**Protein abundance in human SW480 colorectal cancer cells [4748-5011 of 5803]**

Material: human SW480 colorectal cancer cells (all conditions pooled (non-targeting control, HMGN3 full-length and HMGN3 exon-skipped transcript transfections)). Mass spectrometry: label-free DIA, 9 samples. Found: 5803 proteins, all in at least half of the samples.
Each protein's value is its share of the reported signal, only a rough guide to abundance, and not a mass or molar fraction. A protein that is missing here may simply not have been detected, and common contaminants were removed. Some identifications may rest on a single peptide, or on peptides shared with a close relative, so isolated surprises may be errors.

Rank	Gene	Protein	Abundance (ppm)
4748	SIX4	Homeobox protein SIX4	14
4749	TRAM1	Translocating chain-associated membrane protein 1	14
4750	RAB11FIP5	Rab11 family-interacting protein 5	14
4751	POLR3F	DNA-directed RNA polymerase III subunit RPC6	14
4752	CXCR4	C-X-C chemokine receptor type 4	14
4753	SMARCAL1	SWI/SNF-related matrix-associated actin-dependent regulator of chromatin subfamily A-like protein 1	14
4754	TMUB2	Transmembrane and ubiquitin-like domain-containing protein 2	14
4755	FIBP	Acidic fibroblast growth factor intracellular-binding protein	14
4756	EXOC5	Exocyst complex component 5	14
4757	CZIB	CXXC motif containing zinc binding protein	14
4758	TMEM184A	Transmembrane protein 184A	14
4759	TUT7	Terminal uridylyltransferase 7	14
4760	TTF1	Transcription termination factor 1	14
4761	ZCCHC10	Zinc finger CCHC domain-containing protein 10	14
4762	C6orf120	UPF0669 protein C6orf120	14
4763	MTIF3	Translation initiation factor IF-3, mitochondrial	14
4764	FZD7	Frizzled-7	14
4765	EXT2	Exostosin-2	14
4766	CD320	CD320 antigen	14
4767	ATF2	Cyclic AMP-dependent transcription factor ATF-2	14
4768	RALGAPB	Ral GTPase-activating protein subunit beta	14
4769	PGM2L1	Glucose 1,6-bisphosphate synthase	14
4770	TRAPPC5	Trafficking protein particle complex subunit 5	14
4771	ZKSCAN1	Zinc finger protein with KRAB and SCAN domains 1	14
4772	CACTIN	Splicing factor Cactin	14
4773	RANBP9	Ran-binding protein 9	14
4774	DCTD	Deoxycytidylate deaminase	14
4775	EIF2D	Eukaryotic translation initiation factor 2D	14
4776	CMC4	Cx9C motif-containing protein 4	14
4777	FAM91A1	Protein FAM91A1	14
4778	TBC1D10B	TBC1 domain family member 10B	14
4779	CDC42SE2	CDC42 small effector protein 2	14
4780	LAPTM4A	Lysosomal-associated transmembrane protein 4A	14
4781	SPG11	Spatacsin	14
4782	CBX4	E3 SUMO-protein ligase CBX4	14
4783	C11orf52	Uncharacterized protein C11orf52	13
4784	RAPGEF6	Rap guanine nucleotide exchange factor 6	13
4785	COMMD9	COMM domain-containing protein 9	13
4786	RAB5IF	GEL complex subunit OPTI	13
4787	ZDHHC18	Palmitoyltransferase ZDHHC18	13
4788	APBB2	Amyloid beta precursor protein binding family B member 2	13
4789	EML3	Echinoderm microtubule-associated protein-like 3	13
4790	DNAJC17	DnaJ homolog subfamily C member 17	13
4791	VPS37C	Vacuolar protein sorting-associated protein 37C	13
4792	AMPD3	AMP deaminase 3	13
4793	SLC25A25	Mitochondrial adenyl nucleotide antiporter SLC25A25	13
4794	SHTN1	Shootin-1	13
4795	ZNF22	Zinc finger protein 22	13
4796	GRK6	G protein-coupled receptor kinase 6	13
4797	ACOX3	Peroxisomal acyl-coenzyme A oxidase 3	13
4798	KLC4	Kinesin light chain 4	13
4799	MKRN2	E3 ubiquitin-protein ligase makorin-2	13
4800	MCRIP1	Mapk-regulated corepressor-interacting protein 1	13
4801	DEGS1	Sphingolipid delta(4)-desaturase DES1	13
4802	KLF5	Krueppel-like factor 5	13
4803	KATNB1	Katanin p80 WD40 repeat-containing subunit B1	13
4804	MBOAT2	Membrane-bound glycerophospholipid O-acyltransferase 2	13
4805	RANBP6	Ran-binding protein 6	13
4806	ACOT4	Peroxisomal succinyl-coenzyme A thioesterase	13
4807	BRD7	Bromodomain-containing protein 7	13
4808	ANKRD17	Ankyrin repeat domain-containing protein 17	13
4809	DCP1A	mRNA-decapping enzyme 1A	13
4810	CLDN11	Claudin-11	13
4811	ZBTB11	Zinc finger and BTB domain-containing protein 11	13
4812	MUTYH	Adenine DNA glycosylase	13
4813	TTC13	Tetratricopeptide repeat protein 13	13
4814	GBE1	1,4-alpha-glucan-branching enzyme	13
4815	MEGF8	Multiple epidermal growth factor-like domains protein 8	13
4816	NCS1	Neuronal calcium sensor 1	13
4817	CBR4	3-oxoacyl-[acyl-carrier-protein] reductase	13
4818	AP1G2	AP-1 complex subunit gamma-like 2	13
4819	RSPRY1	RING finger and SPRY domain-containing protein 1	13
4820	SIRT1	NAD-dependent protein deacetylase sirtuin-1	13
4821	HSD17B7	3-keto-steroid reductase/17-beta-hydroxysteroid dehydrogenase 7	13
4822	NFATC2IP	NFATC2-interacting protein	13
4823	TACC3	Transforming acidic coiled-coil-containing protein 3	13
4824	CPLX2	Complexin-2	13
4825	LYRM4	LYR motif-containing protein 4	13
4826	MCEE	Methylmalonyl-CoA epimerase, mitochondrial	13
4827	NT5C2	Cytosolic purine 5'-nucleotidase	13
4828	GDAP1	Ganglioside-induced differentiation-associated protein 1	13
4829	GOLPH3	Golgi phosphoprotein 3	13
4830	SPDL1	Protein Spindly	13
4831	FRMD8	FERM domain-containing protein 8	13
4832	CCNYL1	Cyclin-Y-like protein 1	13
4833	GLCE	D-glucuronyl C5-epimerase	13
4834	PGGT1B	Geranylgeranyl transferase type-1 subunit beta	13
4835	PUSL1	tRNA pseudouridine synthase-like 1	13
4836	CHMP6	Charged multivesicular body protein 6	13
4837	PTPRA	Receptor-type tyrosine-protein phosphatase alpha	13
4838	FAAH	Fatty-acid amide hydrolase 1	13
4839	ARHGEF11	Rho guanine nucleotide exchange factor 11	13
4840	ENOPH1	Enolase-phosphatase E1	13
4841	TMEM209	Transmembrane protein 209	13
4842	HEATR5B	HEAT repeat-containing protein 5B	13
4843	EPB41L4A	Band 4.1-like protein 4A	13
4844	CD99L2	CD99 antigen-like protein 2	13
4845	MICAL2	[F-actin]-monooxygenase MICAL2	13
4846	FURIN	Furin	13
4847	ARAP1	Arf-GAP with Rho-GAP domain, ANK repeat and PH domain-containing protein 1	13
4848	NECAP2	Adaptin ear-binding coat-associated protein 2	13
4849	MYO5A	Unconventional myosin-Va	13
4850	TWSG1	Twisted gastrulation protein homolog 1	13
4851	GSK3A	Glycogen synthase kinase-3 alpha	13
4852	SEC61G	Protein transport protein Sec61 subunit gamma	13
4853	PDCL3	Phosducin-like protein 3	13
4854	POGLUT2	Protein O-glucosyltransferase 2	13
4855	CYB5R2	NADH-cytochrome b5 reductase 2	13
4856	RAB4B	Ras-related protein Rab-4B	13
4857	BCKDHB	2-oxoisovalerate dehydrogenase subunit beta, mitochondrial	13
4858	URI1	Unconventional prefoldin RPB5 interactor 1	13
4859	MTRF1	Peptide chain release factor 1, mitochondrial	13
4860	FTL	Ferritin light chain	13
4861	BIRC6	Dual E2 ubiquitin-conjugating enzyme/E3 ubiquitin-protein ligase BIRC6	13
4862	SLC41A3	Solute carrier family 41 member 3	13
4863	MOB4	MOB-like protein phocein	13
4864	DCUN1D1	DCN1-like protein 1	13
4865	ST3GAL4	CMP-N-acetylneuraminate-beta-galactosamide-alpha-2,3-sialyltransferase 4	13
4866	TREX1	Three-prime repair exonuclease 1	13
4867	HJURP	Holliday junction recognition protein	13
4868	TCF25	Ribosome quality control complex subunit TCF25	13
4869	PHF3	PHD finger protein 3	13
4870	INPPL1	Phosphatidylinositol 3,4,5-trisphosphate 5-phosphatase 2	13
4871	HMGCS1	Hydroxymethylglutaryl-CoA synthase, cytoplasmic	12
4872	GNPAT	Dihydroxyacetone phosphate acyltransferase	12
4873	CCDC186	Coiled-coil domain-containing protein 186	12
4874	SNAP25	Synaptosomal-associated protein 25	12
4875	SMAP2	Stromal membrane-associated protein 2	12
4876	TAF12	Transcription initiation factor TFIID subunit 12	12
4877	AP5Z1	AP-5 complex subunit zeta-1	12
4878	DNMT3A	DNA (cytosine-5)-methyltransferase 3A	12
4879	BABAM2	BRISC and BRCA1-A complex member 2	12
4880	RPAP1	RNA polymerase II-associated protein 1	12
4881	DPY19L1	Protein C-mannosyl-transferase DPY19L1	12
4882	ARHGAP35	Rho GTPase-activating protein 35	12
4883	RPL36A	Large ribosomal subunit protein eL42	12
4884	MAFG	Transcription factor MafG	12
4885	GZF1	GDNF-inducible zinc finger protein 1	12
4886	PPP3R1	Calcineurin subunit B type 1	12
4887	HEG1	Protein HEG homolog 1	12
4888	NDUFA3	NADH dehydrogenase [ubiquinone] 1 alpha subcomplex subunit 3	12
4889	UBAC1	Ubiquitin-associated domain-containing protein 1	12
4890	ABCC3	ATP-binding cassette sub-family C member 3	12
4891	NOL3	Nucleolar protein 3	12
4892	NPAT	Protein NPAT	12
4893	DOK1	Docking protein 1	12
4894	HERC4	Probable E3 ubiquitin-protein ligase HERC4	12
4895	PARVB	Beta-parvin	12
4896	KIAA0319L	Dyslexia-associated protein KIAA0319-like protein	12
4897	CCDC97	Coiled-coil domain-containing protein 97	12
4898	EFL1	Elongation factor-like GTPase 1	12
4899	ASDURF	ASNSD1 upstream open reading frame protein	12
4900	BCL2L12	Bcl-2-like protein 12	12
4901	QSER1	Glutamine and serine-rich protein 1	12
4902	MAN2B2	Epididymis-specific alpha-mannosidase	12
4903	STING1	Stimulator of interferon genes protein	12
4904	HAUS7	HAUS augmin-like complex subunit 7	12
4905	EXOC2	Exocyst complex component 2	12
4906	EGLN1	Egl nine homolog 1	12
4907	AAK1	AP2-associated protein kinase 1	12
4908	ESS2	Splicing factor ESS-2 homolog	12
4909	TBK1	Serine/threonine-protein kinase TBK1	12
4910	MBD1	Methyl-CpG-binding domain protein 1	12
4911	NUDT4	Diphosphoinositol polyphosphate phosphohydrolase 2	12
4912	MAEA	E3 ubiquitin-protein transferase MAEA	12
4913	ADPGK	ADP-dependent glucokinase	12
4914	ARHGEF7	Rho guanine nucleotide exchange factor 7	12
4915	SLC29A2	Equilibrative nucleoside transporter 2	12
4916	CALCOCO1	Calcium-binding and coiled-coil domain-containing protein 1	12
4917	COA1	Cytochrome c oxidase assembly factor 1 homolog	12
4918	PPM1B	Protein phosphatase 1B	12
4919	MICU2	Calcium uptake protein 2, mitochondrial	12
4920	EP300	Histone acetyltransferase p300	12
4921	SMC1B	Structural maintenance of chromosomes protein 1B	12
4922	NUP42	Nucleoporin NUP42	12
4923	TTF2	Transcription termination factor 2	12
4924	KDM3A	Lysine-specific demethylase 3A	12
4925	MAP4K4	Mitogen-activated protein kinase kinase kinase kinase 4	12
4926	ARID1B	AT-rich interactive domain-containing protein 1B	12
4927	FIZ1	Flt3-interacting zinc finger protein 1	12
4928	STMN3	Stathmin-3	12
4929	SLC37A4	Glucose-6-phosphate exchanger SLC37A4	12
4930	PLEK2	Pleckstrin-2	12
4931	HERPUD1	Homocysteine-responsive endoplasmic reticulum-resident ubiquitin-like domain member 1 protein	12
4932	NUB1	NEDD8 ultimate buster 1	12
4933	SMIM1	Small integral membrane protein 1	12
4934	SELENOO	Protein adenylyltransferase SelO, mitochondrial	12
4935	JAK1	Tyrosine-protein kinase JAK1	12
4936	LZTS2	Leucine zipper putative tumor suppressor 2	12
4937	FADD	FAS-associated death domain protein	12
4938	MAFK	Transcription factor MafK	12
4939	TMLHE	Trimethyllysine dioxygenase, mitochondrial	12
4940	TUBB3	Tubulin beta-3 chain	12
4941	FANCG	Fanconi anemia group G protein	12
4942	MRPL42	Large ribosomal subunit protein mL42	12
4943	MGA	MAX gene-associated protein	12
4944	NHSL1	NHS-like protein 1	12
4945	TADA2B	Transcriptional adapter 2-beta	12
4946	RTN4IP1	NAD(P)H oxidoreductase RTN4IP1, mitochondrial	12
4947	TRIP4	Activating signal cointegrator 1	12
4948	KIRREL1	Kin of IRRE-like protein 1	12
4949	FN1	Fibronectin	12
4950	KDM6A	Lysine-specific demethylase 6A	12
4951	HDAC6	Protein deacetylase HDAC6	12
4952	ARHGAP4	Rho GTPase-activating protein 4	12
4953	UBE3C	Ubiquitin-protein ligase E3C	12
4954	SCML2	Sex comb on midleg-like protein 2	12
4955	NFIL3	Nuclear factor interleukin-3-regulated protein	12
4956	EPHB2	Ephrin type-B receptor 2	12
4957	KANK2	KN motif and ankyrin repeat domain-containing protein 2	12
4958	XIAP	E3 ubiquitin-protein ligase XIAP	12
4959	SIL1	Nucleotide exchange factor SIL1	12
4960	NIT1	Deaminated glutathione amidase	12
4961	ATRN	Attractin	12
4962	ECD	Protein ecdysoneless homolog	12
4963	STIM2	Stromal interaction molecule 2	12
4964	FGD5	FYVE, RhoGEF and PH domain-containing protein 5	12
4965	CXXC5	CXXC-type zinc finger protein 5	12
4966	ELP6	Elongator complex protein 6	12
4967	ABCC5	ATP-binding cassette sub-family C member 5	12
4968	DLGAP4	Disks large-associated protein 4	12
4969	SPAG5	Sperm-associated antigen 5	12
4970	EPHX4	Epoxide hydrolase 4	12
4971	AURKA	Aurora kinase A	12
4972	PLA2G15	Lysosomal phospholipase A and acyltransferase	12
4973	COMMD7	COMM domain-containing protein 7	12
4974	MTF2	Metal-response element-binding transcription factor 2	12
4975	CLN5	Bis(monoacylglycero)phosphate synthase CLN5	12
4976	DNAJC14	DnaJ homolog subfamily C member 14	12
4977	PRPS1	Ribose-phosphate pyrophosphokinase 1	12
4978	PLCD1	1-phosphatidylinositol 4,5-bisphosphate phosphodiesterase delta-1	12
4979	TAF7	Transcription initiation factor TFIID subunit 7	12
4980	BRPF1	Peregrin	12
4981	SS18	Protein SSXT	11
4982	GALNS	N-acetylgalactosamine-6-sulfatase	11
4983	ASXL2	Putative Polycomb group protein ASXL2	11
4984	ZNHIT3	Zinc finger HIT domain-containing protein 3	11
4985	FZR1	Fizzy-related protein homolog	11
4986	DNM1	Dynamin-1	11
4987	CHEK1	Serine/threonine-protein kinase Chk1	11
4988	SNRNP27	U4/U6.U5 small nuclear ribonucleoprotein 27 kDa protein	11
4989	DOCK1	Dedicator of cytokinesis protein 1	11
4990	ARHGAP21	Rho GTPase-activating protein 21	11
4991	TAX1BP1	Tax1-binding protein 1	11
4992	NDUFAF1	Complex I intermediate-associated protein 30, mitochondrial	11
4993	ARMC6	Armadillo repeat-containing protein 6	11
4994	ZNF813	Zinc finger protein 813	11
4995	PMS2P11	Putative postmeiotic segregation increased 2-like protein 11	11
4996	PRPF18	Pre-mRNA-splicing factor 18	11
4997	FBXO11	F-box only protein 11	11
4998	GNE	Bifunctional UDP-N-acetylglucosamine 2-epimerase/N-acetylmannosamine kinase	11
4999	TXNIP	Thioredoxin-interacting protein	11
5000	BRMS1	Breast cancer metastasis-suppressor 1	11
5001	NMT2	Glycylpeptide N-tetradecanoyltransferase 2	11
5002	LIG4	DNA ligase 4	11
5003	USP6NL	USP6 N-terminal-like protein	11
5004	CDC40	Pre-mRNA-processing factor 17	11
5005	LAMTOR2	Ragulator complex protein LAMTOR2	11
5006	NSD3	Histone-lysine N-methyltransferase NSD3	11
5007	RINT1	RAD50-interacting protein 1	11
5008	KMT2B	Histone-lysine N-methyltransferase 2B	11
5009	LONP2	Lon protease homolog 2, peroxisomal	11
5010	MED13L	Mediator of RNA polymerase II transcription subunit 13-like	11
5011	POLB	DNA polymerase beta	11